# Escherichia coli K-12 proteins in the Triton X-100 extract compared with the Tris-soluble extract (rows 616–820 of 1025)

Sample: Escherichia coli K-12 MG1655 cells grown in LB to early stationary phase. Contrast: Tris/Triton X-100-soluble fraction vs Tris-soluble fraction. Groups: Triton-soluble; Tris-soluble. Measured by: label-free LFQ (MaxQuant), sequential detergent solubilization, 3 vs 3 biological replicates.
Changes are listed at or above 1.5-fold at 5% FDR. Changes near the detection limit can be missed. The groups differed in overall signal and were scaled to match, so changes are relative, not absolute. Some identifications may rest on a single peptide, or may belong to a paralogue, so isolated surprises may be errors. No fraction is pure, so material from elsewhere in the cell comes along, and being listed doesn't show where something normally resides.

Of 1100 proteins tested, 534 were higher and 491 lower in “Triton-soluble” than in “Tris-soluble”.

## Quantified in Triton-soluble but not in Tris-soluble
* Phospholipase A1 (pldA) [P0A921]: 3/3 replicates
* Dipeptide transport ATP-binding protein DppF (dppF) [P37313]: 3/3 replicates
* Cell division protein DedD (dedD) [P09549]: 3/3 replicates
* Phosphotransferase RcsD (rcsD) [P39838]: 3/3 replicates
* Respiratory nitrate reductase 1 gamma chain (narI) [P11350]: 3/3 replicates
* Lipoprotein-releasing system transmembrane protein LolE (lolE) [P75958]: 3/3 replicates
* Protease 7 (ompT) [P09169]: 3/3 replicates
* Tol-Pal system protein TolQ (tolQ) [P0ABU9]: 3/3 replicates
* Magnesium transport protein CorA (corA) [P0ABI4]: 3/3 replicates
* Nitrate/nitrite antiporter NarK (narK) [P10903]: 3/3 replicates
* Cell division protein YtfB (ytfB) [P39310]: 3/3 replicates
* Uncharacterized protein YpfJ (ypfJ) [P64429]: 3/3 replicates
* Serine endoprotease DegS (degS) [P0AEE3]: 3/3 replicates
* Sodium/proline symporter (putP) [P07117]: 3/3 replicates
* ECA polysaccharide chain length modulation protein (wzzE) [P0AG00]: 3/3 replicates
* Maltoporin (lamB) [P02943]: 3/3 replicates
* Respiratory nitrate reductase 2 alpha chain (narZ) [P19319]: 3/3 replicates
* Lipopolysaccharide assembly protein A (lapA) [P0ACV4]: 3/3 replicates
* Sec-independent protein translocase protein TatE (tatE) [P0A843]: 3/3 replicates
* Vitamin B12 transporter BtuB (btuB) [P06129]: 3/3 replicates
* Uncharacterized protein YggT (yggT) [P64564]: 3/3 replicates
* Phosphatidylglycerophosphatase C (pgpC) [P0AD42]: 3/3 replicates
* Apolipoprotein N-acyltransferase (lnt) [P23930]: 3/3 replicates
* Probable protease SohB (sohB) [P0AG14]: 3/3 replicates
* Protein AmpE (ampE) [P0AE14]: 3/3 replicates
* Large ribosomal subunit protein uL23 (rplW) [P0ADZ0]: 3/3 replicates
* Biopolymer transport protein ExbB (exbB) [P0ABU7]: 3/3 replicates
* Uncharacterized protein YjiN (yjiN) [P39385]: 3/3 replicates
* Multidrug resistance-like ATP-binding protein MdlB (mdlB) [P0AAG5]: 3/3 replicates
* Uncharacterized transporter YfbS (yfbS) [P0AFU2]: 3/3 replicates
* Mechanosensitive channel MscK (mscK) [P77338]: 3/3 replicates
* ECF RNA polymerase sigma-E factor (rpoE) [P0AGB6]: 3/3 replicates
* Intermembrane phospholipid transport system ATP-binding protein MlaF (mlaF) [P63386]: 3/3 replicates
* Uncharacterized Na(+)/H(+) exchanger YjcE (yjcE) [P32703]: 3/3 replicates
* UPF0053 protein YegH (yegH) [P76389]: 3/3 replicates
* PTS system mannose-specific EIIC component (manY) [P69801]: 3/3 replicates
* Flagellar regulator flk (flk) [P15286]: 3/3 replicates
* Phage shock protein B (pspB) [P0AFM9]: 3/3 replicates
* Thiosulfate sulfurtransferase YgaP (ygaP) [P55734]: 3/3 replicates
* Phospho-N-acetylmuramoyl-pentapeptide-transferase (mraY) [P0A6W3]: 3/3 replicates
* Uncharacterized protein YibT (yibT) [Q2M7R5]: 3/3 replicates
* UPF0145 protein YbjQ (ybjQ) [P0A8C1]: 3/3 replicates
* Lipopolysaccharide assembly protein B (lapB) [P0AB58]: 3/3 replicates
* Polyamine export protein (paeA) [P0AE45]: 3/3 replicates
* Colicin I receptor (cirA) [P17315]: 3/3 replicates
* Protoporphyrinogen IX dehydrogenase [quinone] (hemG) [P0ACB4]: 3/3 replicates
* Probable cyclic di-GMP phosphodiesterase PdeN (pdeN) [P76446]: 3/3 replicates
* Sensor histidine kinase RcsC (rcsC) [P0DMC5]: 3/3 replicates
* Cell division protein FtsN (ftsN) [P29131]: 3/3 replicates
* Low affinity potassium transport system protein Kup (kup) [P63183]: 3/3 replicates
* Lipoprotein NlpI (nlpI) [P0AFB1]: 3/3 replicates
* Miniconductance mechanosensitive channel MscM (mscM) [P39285]: 3/3 replicates
* Uncharacterized protein YqjK (yqjK) [Q47710]: 3/3 replicates
* Endolytic murein transglycosylase (mltG) [P28306]: 3/3 replicates
* Putative lipoprotein AcfD homolog (yghJ) [P0CK95]: 3/3 replicates
* Single-stranded DNA-binding protein (ssb) [P0AGE0]: 3/3 replicates
* D-serine/D-alanine/glycine transporter (cycA) [P0AAE0]: 3/3 replicates
* Lipoprotein 28 (nlpA) [P04846]: 3/3 replicates
* Sialic acid transporter NanT (nanT) [P41036]: 3/3 replicates
* Nucleoside permease NupC (nupC) [P0AFF2]: 3/3 replicates
* Thiol:disulfide interchange protein DsbD (dsbD) [P36655]: 3/3 replicates
* Cell division ATP-binding protein FtsE (ftsE) [P0A9R7]: 3/3 replicates
* Putative transport protein YidE (yidE) [P60872]: 3/3 replicates
* Anti-sigma-E factor RseA (rseA) [P0AFX7]: 3/3 replicates
* Sensor protein EvgS (evgS) [P30855]: 3/3 replicates
* Zinc transport protein ZntB (zntB) [P64423]: 3/3 replicates
* Lipopolysaccharide export system protein LptC (lptC) [P0ADV9]: 3/3 replicates
* Sulfate transporter CysZ (cysZ) [P0A6J3]: 3/3 replicates
* Alpha-ketoglutarate permease (kgtP) [P0AEX3]: 3/3 replicates
* Probable protein kinase UbiB (ubiB) [P0A6A0]: 3/3 replicates
* UPF0716 protein FxsA (fxsA) [P37147]: 3/3 replicates
* Uncharacterized lipoprotein YbaY (ybaY) [P77717]: 3/3 replicates
* DNA-binding transcriptional repressor Mlc (mlc) [P50456]: 3/3 replicates
* Uncharacterized lipoprotein YeaY (yeaY) [P0AA91]: 3/3 replicates
* Serine transporter SdaC (sdaC) [P0AAD6]: 3/3 replicates
* Probable transporter YedE (yedE) [P31064]: 3/3 replicates
* Cellulose biosynthesis protein BcsG (bcsG) [P37659]: 3/3 replicates
* Biopolymer transport protein ExbD (exbD) [P0ABV2]: 3/3 replicates
* Low-affinity gluconate transporter (gntU) [P0AC96]: 3/3 replicates
* Tol-Pal system protein TolR (tolR) [P0ABV6]: 3/3 replicates
* L-aspartate oxidase (nadB) [P10902]: 3/3 replicates
* Dipeptide and tripeptide permease A (dtpA) [P77304]: 3/3 replicates
* Lysine-specific permease LysP (lysP) [P25737]: 3/3 replicates
* Intermembrane transport lipoprotein PqiC (pqiC) [P0AB10]: 3/3 replicates
* Lipophilic envelope-spanning tunnel protein B (letB) [P76272]: 3/3 replicates
* Sensor protein PhoQ (phoQ) [P23837]: 3/3 replicates
* Lipopolysaccharide 1,2-glucosyltransferase (waaJ) [P27129]: 3/3 replicates
* ATP-dependent dethiobiotin synthetase BioD 2 (bioD2) [P0A6E9]: 3/3 replicates
* Ferrochelatase (hemH) [P23871]: 3/3 replicates
* Co-chaperone protein DjlA (djlA) [P31680]: 3/3 replicates
* Inner membrane transport protein YqeG (yqeG) [P63340]: 3/3 replicates
* L-cystine transporter TcyP (tcyP) [P77529]: 3/3 replicates
* Translocation and assembly module subunit TamA (tamA) [P0ADE4]: 3/3 replicates
* Cell division protein FtsL (ftsL) [P0AEN4]: 3/3 replicates
* Anaerobic C4-dicarboxylate transporter DcuC (dcuC) [P0ABP3]: 3/3 replicates
* Glycine betaine/proline betaine transport system permease protein ProW (proW) [P14176]: 3/3 replicates
* Cytochrome c-type biogenesis protein CcmE (ccmE) [P69490]: 3/3 replicates
* Inner membrane protein YccS (yccS) [P75870]: 3/3 replicates
* Uncharacterized protein YidQ (yidQ) [P0ADM4]: 3/3 replicates
* Probable galactarate/D-glucarate transporter GarP (garP) [P0AA80]: 3/3 replicates
* Putative ABC transporter periplasmic-binding protein YcjN (ycjN) [P76042]: 3/3 replicates
* Uncharacterized lipoprotein YajI (yajI) [P46122]: 3/3 replicates

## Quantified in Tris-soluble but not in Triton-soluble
* Molybdopterin molybdenumtransferase (moeA) [P12281]: 3/3 replicates
* Oxidoreductase YdhF (ydhF) [P76187]: 3/3 replicates
* Orotidine 5'-phosphate decarboxylase (pyrF) [P08244]: 3/3 replicates
* Uncharacterized protein YccU (yccU) [P75874]: 3/3 replicates
* Ribosomal protein uS12 methylthiotransferase RimO (rimO) [P0AEI4]: 3/3 replicates
* Fumarate hydratase class II (fumC) [P05042]: 3/3 replicates
* Nucleoside diphosphate kinase (ndk) [P0A763]: 3/3 replicates
* Probable ATP-binding protein YbiT (ybiT) [P0A9U3]: 3/3 replicates
* Anaerobic ribonucleoside-triphosphate reductase (nrdD) [P28903]: 3/3 replicates
* Carbonic anhydrase 2 (can) [P61517]: 3/3 replicates
* Aldehyde reductase Ahr (ahr) [P27250]: 3/3 replicates
* Glycine betaine-binding protein YehZ (yehZ) [P33362]: 3/3 replicates
* Pantothenate synthetase (panC) [P31663]: 3/3 replicates
* G/U mismatch-specific DNA glycosylase (mug) [P0A9H1]: 3/3 replicates
* Protein YihD (yihD) [P0ADP9]: 3/3 replicates
* Alpha-D-glucose 1-phosphate phosphatase YihX (yihX) [P0A8Y3]: 3/3 replicates
* D-serine dehydratase (dsdA) [P00926]: 3/3 replicates
* Protein YebF (yebF) [P33219]: 3/3 replicates
* Malonyl CoA-acyl carrier protein transacylase (fabD) [P0AAI9]: 3/3 replicates
* 3-methyl-2-oxobutanoate hydroxymethyltransferase (panB) [P31057]: 3/3 replicates
* Glutamate/aspartate import solute-binding protein (gltI) [P37902]: 3/3 replicates
* Phospho-2-dehydro-3-deoxyheptonate aldolase, Phe-sensitive (aroG) [P0AB91]: 3/3 replicates
* Magnesium and cobalt efflux protein CorC (corC) [P0AE78]: 3/3 replicates
* RNA-binding protein YhbY (yhbY) [P0AGK4]: 3/3 replicates
* Exodeoxyribonuclease III (xthA) [P09030]: 3/3 replicates
* Oligoribonuclease (orn) [P0A784]: 3/3 replicates
* dTDP-4-dehydrorhamnose reductase (rfbD) [P37760]: 3/3 replicates
* Glutathione S-transferase GstB (gstB) [P0ACA7]: 3/3 replicates
* Dipeptidyl carboxypeptidase (dcp) [P24171]: 3/3 replicates
* UPF0502 protein YceH (yceH) [P29217]: 3/3 replicates
* PEP-dependent dihydroxyacetone kinase, dihydroxyacetone-binding subunit DhaK (dhaK) [P76015]: 3/3 replicates
* Aromatic-amino-acid aminotransferase (tyrB) [P04693]: 3/3 replicates
* NADP-specific glutamate dehydrogenase (gdhA) [P00370]: 3/3 replicates
* Probable phosphoglycerate mutase GpmB (gpmB) [P0A7A2]: 3/3 replicates
* UDP-N-acetylmuramate--L-alanyl-gamma-D-glutamyl-meso-2,6-diaminoheptandioate ligase (mpl) [P37773]: 3/3 replicates
* Putative dehydratase subunit YjiM (yjiM) [P39384]: 3/3 replicates
* Chaperone protein DnaJ (dnaJ) [P08622]: 3/3 replicates
* Esterase FrsA (frsA) [P04335]: 3/3 replicates
* Bifunctional protein FolD (folD) [P24186]: 3/3 replicates
* Uncharacterized Nudix hydrolase YfcD (yfcD) [P65556]: 3/3 replicates
* 2Fe-2S ferredoxin (fdx) [P0A9R4]: 3/3 replicates
* N-acetylglucosamine-6-phosphate deacetylase (nagA) [P0AF18]: 3/3 replicates
* Peptide deformylase (def) [P0A6K3]: 3/3 replicates
* tRNA pseudouridine synthase D (truD) [Q57261]: 3/3 replicates
* Tellurite methyltransferase (tehB) [P25397]: 3/3 replicates
* Cytidine deaminase (cdd) [P0ABF6]: 3/3 replicates
* Transcriptional regulator SlyA (slyA) [P0A8W2]: 3/3 replicates
* Probable phosphatase YcdX (ycdX) [P75914]: 3/3 replicates
* Protein/nucleic acid deglycase 3 (yajL) [Q46948]: 3/3 replicates
* 4-alpha-glucanotransferase (malQ) [P15977]: 3/3 replicates
* tRNA sulfurtransferase (thiI) [P77718]: 3/3 replicates
* Ribosomal large subunit pseudouridine synthase C (rluC) [P0AA39]: 3/3 replicates
* Metalloprotease TldD (tldD) [P0AGG8]: 3/3 replicates
* UDP-N-acetylmuramate--L-alanine ligase (murC) [P17952]: 3/3 replicates
* Phosphogluconate dehydratase (edd) [P0ADF6]: 3/3 replicates
* Lactaldehyde reductase (fucO) [P0A9S1]: 3/3 replicates
* Fructokinase (mak) [P23917]: 3/3 replicates
* Sugar phosphatase YidA (yidA) [P0A8Y5]: 3/3 replicates
* NADPH-dependent curcumin reductase (curA) [P76113]: 3/3 replicates
* Ribosome maturation factor RimM (rimM) [P0A7X6]: 3/3 replicates
* Ribosomal large subunit pseudouridine synthase B (rluB) [P37765]: 3/3 replicates
* Ribosomal RNA small subunit methyltransferase B (rsmB) [P36929]: 3/3 replicates
* NAD(P)H-flavin reductase (fre) [P0AEN1]: 3/3 replicates
* Dihydrofolate reductase (folA) [P0ABQ4]: 3/3 replicates
* Bifunctional purine biosynthesis protein PurH (purH) [P15639]: 3/3 replicates
* Uncharacterized tRNA/rRNA methyltransferase YfiF (yfiF) [P0AGJ5]: 3/3 replicates
* DNA-binding transcriptional dual regulator OxyR (oxyR) [P0ACQ4]: 3/3 replicates
* Disulfide-bond oxidoreductase YghU (yghU) [Q46845]: 3/3 replicates
* Aspartate carbamoyltransferase regulatory chain (pyrI) [P0A7F3]: 3/3 replicates
* Uncharacterized protein YoaC (yoaC) [P64490]: 3/3 replicates
* Uroporphyrinogen decarboxylase (hemE) [P29680]: 3/3 replicates
* Iron-binding protein IscA (iscA) [P0AAC8]: 3/3 replicates
* ATP-dependent RNA helicase DeaD (deaD) [P0A9P6]: 3/3 replicates
* Protein FdhE (fdhE) [P13024]: 3/3 replicates
* UvrABC system protein A (uvrA) [P0A698]: 3/3 replicates
* Stringent starvation protein B (sspB) [P0AFZ3]: 3/3 replicates
* Ribokinase (rbsK) [P0A9J6]: 3/3 replicates
* Hydroxyacylglutathione hydrolase GloC (gloC) [P75849]: 3/3 replicates
* Glycogen phosphorylase (glgP) [P0AC86]: 3/3 replicates
* Purine nucleoside phosphorylase DeoD-type (deoD) [P0ABP8]: 3/3 replicates
* tRNA-dihydrouridine(20/20a) synthase (dusA) [P32695]: 3/3 replicates
* Thermoresistant gluconokinase (gntK) [P46859]: 3/3 replicates
* Ribonucleoside-diphosphate reductase 1 subunit beta (nrdB) [P69924]: 3/3 replicates
* Glutamate synthase [NADPH] large chain (gltB) [P09831]: 3/3 replicates
* Gamma-aminobutyraldehyde dehydrogenase (patD) [P77674]: 3/3 replicates
* HTH-type transcriptional repressor PurR (purR) [P0ACP7]: 3/3 replicates
* UPF0434 protein YcaR (ycaR) [P0AAZ7]: 3/3 replicates
* 7-methyl-GTP pyrophosphatase (yceF) [P0A729]: 3/3 replicates
* HTH-type transcriptional repressor AllR (allR) [P0ACN4]: 3/3 replicates
* N-ethylmaleimide reductase (nemA) [P77258]: 3/3 replicates
* 2-dehydro-3-deoxygluconokinase (kdgK) [P37647]: 3/3 replicates
* Serine acetyltransferase (cysE) [P0A9D4]: 3/3 replicates
* Transcriptional repressor NrdR (nrdR) [P0A8D0]: 3/3 replicates
* Uncharacterized protein YjdI (yjdI) [P0AF59]: 3/3 replicates
* Beta-hexosaminidase (nagZ) [P75949]: 3/3 replicates
* Nitrogen regulatory protein (ptsN) [P69829]: 3/3 replicates
* Uncharacterized oxidoreductase YghA (yghA) [P0AG84]: 3/3 replicates
* Tryptophan synthase alpha chain (trpA) [P0A877]: 3/3 replicates
* Transcription-repair-coupling factor (mfd) [P30958]: 3/3 replicates
* GTPase ObgE/CgtA (obgE) [P42641]: 3/3 replicates
* CDP-diacylglycerol--serine O-phosphatidyltransferase PssA (pssA) [P23830]: 3/3 replicates
* Quinone oxidoreductase 1 (qorA) [P28304]: 3/3 replicates
* Guanosine-inosine kinase (gsk) [P0AEW6]: 3/3 replicates